== Zea mays ZEAMMB73_Zm00001d037018 (DUF538 family protein) ==

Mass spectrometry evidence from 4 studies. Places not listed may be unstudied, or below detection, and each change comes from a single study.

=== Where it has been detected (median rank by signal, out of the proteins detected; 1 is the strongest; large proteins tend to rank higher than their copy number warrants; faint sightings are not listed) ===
root (Zea mays with Herbaspirillum seropedicae)  rank 470 of 1000 (1 study)
root  rank 1100 of 3700 (2 studies)

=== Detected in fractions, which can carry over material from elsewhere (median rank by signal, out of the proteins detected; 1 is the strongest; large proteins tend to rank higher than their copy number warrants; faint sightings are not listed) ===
leaf, depleted of abundant proteins  rank 250 of 2100 (1 study)

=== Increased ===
drought (10 days) vs well-watered, in inbred B73 [RuBisCO-depleted leaf extracts of maize inbred B73]: 1.9-fold (n=3)